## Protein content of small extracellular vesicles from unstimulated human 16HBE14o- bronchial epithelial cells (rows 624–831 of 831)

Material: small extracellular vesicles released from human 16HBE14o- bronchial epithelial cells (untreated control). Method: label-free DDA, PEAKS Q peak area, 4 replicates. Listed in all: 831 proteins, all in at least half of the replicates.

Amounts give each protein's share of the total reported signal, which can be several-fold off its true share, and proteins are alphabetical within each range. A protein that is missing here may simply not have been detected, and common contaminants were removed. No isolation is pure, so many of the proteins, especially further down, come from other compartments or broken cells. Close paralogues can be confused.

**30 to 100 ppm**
- ABCE1, ATP-binding cassette sub-family E member 1 — usual location: cytoplasm and mitochondrion
- AHNAK2, Protein AHNAK2 — usual location: nucleus
- ANP32B, Acidic leucine-rich nuclear phosphoprotein 32 family member B — usual location: nucleus and cytoplasm
- BST2, Bone marrow stromal antigen 2 — usual location: Golgi and cell membrane
- CLDN4, Claudin-4 — usual location: cell junction and tight junction
- CTSA, Lysosomal protective protein — usual location: lysosome
- CTSB, Cathepsin B — usual location: lysosome and melanosome
- DNPEP, Aspartyl aminopeptidase — usual location: cytoplasm
- DYNLL1, Dynein light chain 1, cytoplasmic — usual location: cytoplasm and cytoskeleton
- EFTUD2, 116 kDa U5 small nuclear ribonucleoprotein component — usual location: nucleus
- EPPK1, Epiplakin — usual location: cytoplasm and cytoskeleton
- EWSR1, RNA-binding protein EWS — usual location: nucleus and cytoplasm
- FKBP1A, Peptidyl-prolyl cis-trans isomerase FKBP1A — usual location: cytoplasm and cytosol
- GALNT2, Polypeptide N-acetylgalactosaminyltransferase 2 — usual location: Golgi and secreted
- GFUS, GDP-L-fucose synthase
- GGCT, Gamma-glutamylcyclotransferase
- GLRX3, Glutaredoxin-3 — usual location: cytoplasm and cytosol
- GNB1, Guanine nucleotide-binding protein G(I)/G(S)/G(T) subunit beta-1
- H1-10, Histone H1.10 — usual location: nucleus and chromosome
- HDLBP, Vigilin — usual location: cytoplasm and nucleus
- HNRNPDL, Heterogeneous nuclear ribonucleoprotein D-like — usual location: nucleus and cytoplasm
- IDH1, Isocitrate dehydrogenase [NADP] cytoplasmic — usual location: cytoplasm and cytosol
- LGALS3, Galectin-3 — usual location: cytoplasm and nucleus
- MYO1C, Unconventional myosin-Ic — usual location: cytoplasm and nucleus
- NIT2, Omega-amidase NIT2 — usual location: cytoplasm
- NME1, Nucleoside diphosphate kinase A — usual location: cytoplasm and nucleus
- NUMA1, Nuclear mitotic apparatus protein 1 — usual location: nucleus and nucleoplasm
- PCK2, Phosphoenolpyruvate carboxykinase [GTP], mitochondrial — usual location: mitochondrion
- PPT1, Palmitoyl-protein thioesterase 1 — usual location: lysosome and secreted
- PRKCSH, Glucosidase 2 subunit beta — usual location: endoplasmic reticulum
- PRPF8, Pre-mRNA-processing-splicing factor 8 — usual location: nucleus
- PSMB10, Proteasome subunit beta type-10 — usual location: cytoplasm and nucleus
- PSMD11, 26S proteasome non-ATPase regulatory subunit 11 — usual location: nucleus and cytoplasm
- RAP2B, Ras-related protein Rap-2b — usual location: recycling endosome membrane
- RPA2, Replication protein A 32 kDa subunit — usual location: nucleus and pml body
- SARS1, Serine--tRNA ligase, cytoplasmic — usual location: cytoplasm and nucleus
- SERPINE1, Plasminogen activator inhibitor 1 — usual location: secreted
- SF3B4, Splicing factor 3B subunit 4 — usual location: nucleus
- SLC3A2, Amino acid transporter heavy chain SLC3A2 — usual location: apical cell membrane and cell membrane
- SNU13, NHP2-like protein 1 — usual location: nucleus and nucleolus
- SPINT1, Kunitz-type protease inhibitor 1 — usual location: secreted and cytoplasm
- SRSF5, Serine/arginine-rich splicing factor 5 — usual location: nucleus
- STK3, Serine/threonine-protein kinase 3 — usual location: cytoplasm and nucleus
- TFG, Protein TFG — usual location: endoplasmic reticulum
- TNC, Tenascin — usual location: secreted and extracellular space
- TRA2B, Transformer-2 protein homolog beta — usual location: nucleus
- UGDH, UDP-glucose 6-dehydrogenase
- YWHAG, 14-3-3 protein gamma — usual location: cytoplasm and cytosol

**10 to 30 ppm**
- ABCF1, ATP-binding cassette sub-family F member 1 — usual location: cytoplasm and nucleus
- ACADVL, Very long-chain specific acyl-CoA dehydrogenase, mitochondrial — usual location: mitochondrion
- ADAM10, Disintegrin and metalloproteinase domain-containing protein 10 — usual location: cell membrane and Golgi
- ADSS2, Adenylosuccinate synthetase isozyme 2 — usual location: cytoplasm and mitochondrion
- AFDN, Afadin — usual location: cell junction and adherens junction
- AIMP1, Aminoacyl tRNA synthase complex-interacting multifunctional protein 1 — usual location: nucleus and cytoplasm
- AIMP2, Aminoacyl tRNA synthase complex-interacting multifunctional protein 2 — usual location: cytoplasm and cytosol
- ALDH7A1, Alpha-aminoadipic semialdehyde dehydrogenase — usual location: cytoplasm and cytosol
- ANP32E, Acidic leucine-rich nuclear phosphoprotein 32 family member E — usual location: cytoplasm and nucleus
- ANPEP, Aminopeptidase N — usual location: cell membrane
- ANXA4, Annexin A4 — usual location: zymogen granule membrane
- ANXA7, Annexin A7
- AP1B1, AP-1 complex subunit beta-1 — usual location: Golgi and cytoplasmic vesicle
- ARCN1, Coatomer subunit delta — usual location: cytoplasm and Golgi
- ARF4, ADP-ribosylation factor 4 — usual location: Golgi and membrane
- ARPC5, Actin-related protein 2/3 complex subunit 5 — usual location: cytoplasm and cytoskeleton
- ATP1A1, Sodium/potassium-transporting ATPase subunit alpha-1 — usual location: cell membrane and basolateral cell membrane
- BROX, BRO1 domain-containing protein BROX — usual location: nucleus
- CACYBP, Calcyclin-binding protein — usual location: nucleus and cytoplasm
- CALU, Calumenin — usual location: endoplasmic reticulum and Golgi
- CD55, Complement decay-accelerating factor — usual location: cell membrane and secreted
- CHMP2A, Charged multivesicular body protein 2a — usual location: late endosome membrane and nucleus
- CHMP4A, Charged multivesicular body protein 4a — usual location: cytoplasmic vesicle membrane and late endosome membrane
- CNN3, Calponin-3
- CNP, 2',3'-cyclic-nucleotide 3'-phosphodiesterase — usual location: membrane and melanosome
- CUL4A, Cullin-4A
- DAZAP1, DAZ-associated protein 1 — usual location: cytoplasm and nucleus
- DIAPH1, Protein diaphanous homolog 1 — usual location: cell membrane and cell projection
- DNAJA2, DnaJ homolog subfamily A member 2 — usual location: membrane
- DUT, Deoxyuridine 5'-triphosphate nucleotidohydrolase, mitochondrial — usual location: nucleus and mitochondrion
- DYNC1I2, Cytoplasmic dynein 1 intermediate chain 2 — usual location: cytoplasm and cytoskeleton
- ECH1, Delta(3,5)-Delta(2,4)-dienoyl-CoA isomerase, mitochondrial — usual location: mitochondrion and peroxisome
- EFHD2, EF-hand domain-containing protein D2 — usual location: membrane raft
- EIF3H, Eukaryotic translation initiation factor 3 subunit H — usual location: cytoplasm
- EIF3K, Eukaryotic translation initiation factor 3 subunit K — usual location: nucleus and cytoplasm
- EML4, Echinoderm microtubule-associated protein-like 4 — usual location: cytoplasm and cytoskeleton
- ETHE1, Persulfide dioxygenase ETHE1, mitochondrial — usual location: cytoplasm and nucleus
- FKBP3, Peptidyl-prolyl cis-trans isomerase FKBP3 — usual location: nucleus
- FN3K, Fructosamine-3-kinase
- GCN1, Stalled ribosome sensor GCN1 — usual location: cytoplasm
- GMPPB, Mannose-1-phosphate guanylyltransferase catalytic subunit beta — usual location: cytoplasm
- GMPS, GMP synthase [glutamine-hydrolyzing] — usual location: cytoplasm and cytosol
- GNAS, Guanine nucleotide-binding protein G(s) subunit alpha isoforms short — usual location: cell membrane
- GNL1, Guanine nucleotide-binding protein-like 1
- GOT2, Aspartate aminotransferase, mitochondrial — usual location: mitochondrion and cell membrane
- GSDMA, Gasdermin-A — usual location: cytoplasm and perinuclear region
- GYS1, Glycogen [starch] synthase, muscle
- HADH, Hydroxyacyl-coenzyme A dehydrogenase, mitochondrial — usual location: mitochondrion
- HSPH1, Heat shock protein 105 kDa — usual location: cytoplasm
- IGF2BP1, Insulin-like growth factor 2 mRNA-binding protein 1 — usual location: nucleus and cytoplasm
- IGF2BP3, Insulin-like growth factor 2 mRNA-binding protein 3 — usual location: nucleus and cytoplasm
- IMPDH2, Inosine-5'-monophosphate dehydrogenase 2 — usual location: cytoplasm and nucleus
- IPO7, Importin-7 — usual location: cytoplasm and nucleus
- ITGA6, Integrin alpha-6 — usual location: cell membrane
- ITGB6, Integrin beta-6 — usual location: cell membrane and cell junction
- KHDRBS1, KH domain-containing, RNA-binding, signal transduction-associated protein 1 — usual location: nucleus and cytoplasm
- KIF5B, Kinesin-1 heavy chain — usual location: cytoplasm and cytoskeleton
- LAMA3, Laminin subunit alpha-3 — usual location: secreted and extracellular space
- LAMP1, Lysosome-associated membrane glycoprotein 1 — usual location: lysosome and endosome membrane
- LMNB1, Lamin-B1 — usual location: nucleus
- MAT2A, S-adenosylmethionine synthase isoform type-2
- MATN2, Matrilin-2 — usual location: secreted
- MCTS1, Malignant T-cell-amplified sequence 1 — usual location: cytoplasm
- MME, Neprilysin — usual location: cell membrane
- MTAP, S-methyl-5'-thioadenosine phosphorylase — usual location: cytoplasm and nucleus
- MTPN, Myotrophin — usual location: cytoplasm and nucleus
- NAA10, N-alpha-acetyltransferase 10 — usual location: cytoplasm and nucleus
- NASP, Nuclear autoantigenic sperm protein — usual location: cytoplasm and nucleus
- NCBP1, Nuclear cap-binding protein subunit 1 — usual location: nucleus and cytoplasm
- NIBAN2, Protein Niban 2 — usual location: cytoplasm and cytosol
- NLRP2, NACHT, LRR and PYD domains-containing protein 2 — usual location: cytoplasm
- NONO, Non-POU domain-containing octamer-binding protein — usual location: nucleus and nucleolus
- NOP2, 28S rRNA (cytosine(4447)-C(5))-methyltransferase — usual location: nucleus and nucleolus
- NPC2, NPC intracellular cholesterol transporter 2 — usual location: secreted and endoplasmic reticulum
- NRAS, GTPase NRas — usual location: cell membrane and Golgi
- PACSIN2, Protein kinase C and casein kinase substrate in neurons protein 2 — usual location: cytoplasm and cytoskeleton
- PEPD, Xaa-Pro dipeptidase
- PGM2, Phosphopentomutase — usual location: cytoplasm and cytosol
- PHF5A, PHD finger-like domain-containing protein 5A — usual location: nucleus
- PLEC, Plectin — usual location: cytoplasm and cytoskeleton
- PLIN3, Perilipin-3 — usual location: lipid droplet and endosome membrane
- PPL, Periplakin — usual location: cell junction and desmosome
- PPP1R7, Protein phosphatase 1 regulatory subunit 7 — usual location: nucleus
- PRDX2, Peroxiredoxin-2 — usual location: cytoplasm
- RAB14, Ras-related protein Rab-14 — usual location: recycling endosome and early endosome membrane
- RAB2A, Ras-related protein Rab-2A — usual location: endoplasmic reticulum and melanosome
- RAB5C, Ras-related protein Rab-5C — usual location: cell membrane and early endosome membrane
- RDX, Radixin — usual location: cell membrane and cytoplasm
- RHEB, GTP-binding protein Rheb — usual location: endomembrane system and lysosome
- RNF213, E3 ubiquitin-protein ligase RNF213 — usual location: cytoplasm and cytosol
- RPA1, Replication protein A 70 kDa DNA-binding subunit — usual location: nucleus and pml body
- RRM2, Ribonucleoside-diphosphate reductase subunit M2 — usual location: cytoplasm and nucleus
- S100A13, Protein S100-A13 — usual location: cytoplasm and secreted
- SAE1, SUMO-activating enzyme subunit 1 — usual location: nucleus
- SEC23B, Protein transport protein Sec23B — usual location: cytoplasmic vesicle and copii-coated vesicle membrane
- SERPINB6, Serpin B6 — usual location: cytoplasm
- SF3A3, Splicing factor 3A subunit 3 — usual location: nucleus
- SKIC8, Superkiller complex protein 8 — usual location: nucleus and cytoplasm
- SMC1A, Structural maintenance of chromosomes protein 1A — usual location: nucleus and chromosome
- SMC4, Structural maintenance of chromosomes protein 4 — usual location: nucleus and cytoplasm
- SMPDL3B, Acid sphingomyelinase-like phosphodiesterase 3b — usual location: secreted and cell membrane
- SMU1, WD40 repeat-containing protein SMU1 — usual location: cytoplasm and nucleus
- SNRPA, U1 small nuclear ribonucleoprotein A — usual location: nucleus
- SNRPA1, U2 small nuclear ribonucleoprotein A' — usual location: nucleus
- SOD2, Superoxide dismutase [Mn], mitochondrial — usual location: mitochondrion
- SRI, Sorcin — usual location: cytoplasm and sarcoplasmic reticulum membrane
- SRRT, Serrate RNA effector molecule homolog — usual location: nucleus and nucleoplasm
- SRSF10, Serine/arginine-rich splicing factor 10 — usual location: nucleus and cytoplasm
- STRAP, Serine-threonine kinase receptor-associated protein — usual location: cytoplasm and nucleus
- TBCB, Tubulin-folding cofactor B — usual location: cytoplasm and cytoskeleton
- TJP1, Tight junction protein 1 — usual location: cell membrane and cell junction
- TOP2A, DNA topoisomerase 2-alpha — usual location: cytoplasm and nucleus
- TPD52L2, Tumor protein D54
- TPM3, Tropomyosin alpha-3 chain — usual location: cytoplasm and cytoskeleton
- TPT1, Translationally-controlled tumor protein — usual location: cytoplasm
- UBA6, Ubiquitin-like modifier-activating enzyme 6
- UGGT1, UDP-glucose:glycoprotein glucosyltransferase 1 — usual location: endoplasmic reticulum
- UNC45A, Protein unc-45 homolog A — usual location: cytoplasm and perinuclear region
- USO1, General vesicular transport factor p115 — usual location: cytoplasm and cytosol
- VARS1, Valine--tRNA ligase
- YARS1, Tyrosine--tRNA ligase, cytoplasmic — usual location: cytoplasm and nucleus

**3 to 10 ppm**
- ACO2, Aconitate hydratase, mitochondrial — usual location: mitochondrion
- BOLA2, BolA-like protein 2 — usual location: cytoplasm and nucleus
- CAVIN1, Caveolae-associated protein 1 — usual location: membrane and caveola
- CBX3, Chromobox protein homolog 3 — usual location: nucleus
- CDK2, Cyclin-dependent kinase 2 — usual location: cytoplasm and cytoskeleton
- COPS4, COP9 signalosome complex subunit 4 — usual location: cytoplasm and nucleus
- CORO1C, Coronin-1C — usual location: cell membrane and cell projection
- CRYZ, Quinone oxidoreductase — usual location: cytoplasm
- CYFIP1, Cytoplasmic FMR1-interacting protein 1 — usual location: cytoplasm and perinuclear region
- DBNL, Drebrin-like protein — usual location: cytoplasm and cytoskeleton
- DCXR, L-xylulose reductase — usual location: membrane
- ETFA, Electron transfer flavoprotein subunit alpha, mitochondrial — usual location: mitochondrion
- GSR, Glutathione reductase, mitochondrial — usual location: mitochondrion and cytoplasm
- IDH3B, Isocitrate dehydrogenase [NAD] subunit beta, mitochondrial — usual location: mitochondrion
- IPO9, Importin-9 — usual location: cytoplasm and nucleus
- LYPLA2, Acyl-protein thioesterase 2 — usual location: cytoplasm
- MAGOH, Protein mago nashi homolog — usual location: nucleus and cytoplasm
- NPLOC4, Nuclear protein localization protein 4 homolog — usual location: cytoplasm and cytosol
- PAPSS1, Bifunctional 3'-phosphoadenosine 5'-phosphosulfate synthase 1
- PDLIM5, PDZ and LIM domain protein 5 — usual location: postsynaptic density and presynapse
- PLSCR1, Phospholipid scramblase 1 — usual location: cell membrane and nucleus
- PLSCR3, Phospholipid scramblase 3 — usual location: mitochondrion and nucleus
- RAB10, Ras-related protein Rab-10 — usual location: cytoplasmic vesicle membrane and Golgi
- RCN1, Reticulocalbin-1 — usual location: endoplasmic reticulum
- RPRD1B, Regulation of nuclear pre-mRNA domain-containing protein 1B — usual location: nucleus
- S100A16, Protein S100-A16 — usual location: nucleus and nucleolus
- SEC31A, Protein transport protein Sec31A — usual location: cytoplasm and cytoplasmic vesicle
- SKP1, S-phase kinase-associated protein 1
- SMARCC2, SWI/SNF complex subunit SMARCC2 — usual location: nucleus
- SMC2, Structural maintenance of chromosomes protein 2 — usual location: nucleus and cytoplasm
- SRP9, Signal recognition particle 9 kDa protein — usual location: cytoplasm
- THUMPD1, THUMP domain-containing protein 1
- TP53RK, EKC/KEOPS complex subunit TP53RK — usual location: cytoplasm and nucleus
- TUFM, Elongation factor Tu, mitochondrial — usual location: mitochondrion
- UBE2C, Ubiquitin-conjugating enzyme E2 C
- UBQLN1, Ubiquilin-1 — usual location: cytoplasm and nucleus
- USP10, Ubiquitin carboxyl-terminal hydrolase 10 — usual location: cytoplasm and nucleus

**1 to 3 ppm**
- AP2A1, AP-2 complex subunit alpha-1 — usual location: cell membrane and membrane
- ITPA, Inosine triphosphate pyrophosphatase — usual location: cytoplasm